Hsc70-interacting protein (ST13), Gallus gallus

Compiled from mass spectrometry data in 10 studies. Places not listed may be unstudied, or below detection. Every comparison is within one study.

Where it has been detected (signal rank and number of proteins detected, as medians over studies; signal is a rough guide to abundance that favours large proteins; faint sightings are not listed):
midbrain [no. 230 of 5800 (1 study)]
DT40 cells [no. 230 of 5100 (2 studies, 150 to 320)]
brain [no. 560 of 6300 (1 study)]
liver [no. 500 of 3300 (2 studies, 270 to 730)]
bursa of Fabricius (Gallus gallus with Reticuloendotheliosis virus) [no. 730 of 5600 (1 study)]
skeletal muscle [no. 350 of 1000 (1 study)]
DF-1 cells [no. 660 of 2800 (1 study)]
DF-1 cells (Gallus gallus with Infectious bursal disease virus) [no. 770 of 2900 (1 study)]
upper beak epithelium [no. 580 of 1500 (1 study)]
egg tooth [no. 580 of 1400 (1 study)]

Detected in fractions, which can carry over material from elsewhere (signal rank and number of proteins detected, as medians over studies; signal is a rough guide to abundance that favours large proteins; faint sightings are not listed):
pectoralis major muscle, sarcoplasmic reticulum [no. 480 of 1700 (1 study)]
DT40 cells, chromatin [no. 1200 of 4200 (1 study)]